clec-180 C-type lectin domain-containing protein 180 in Caenorhabditis elegans

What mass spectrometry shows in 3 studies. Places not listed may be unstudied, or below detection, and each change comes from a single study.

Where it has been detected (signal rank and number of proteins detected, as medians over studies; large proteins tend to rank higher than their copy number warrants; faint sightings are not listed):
- young adult  rank 1400 of 4900 (1 study)
- larva  rank 1900 of 3300 (1 study)
- L4 larva  rank 2700 of 6000 (1 study)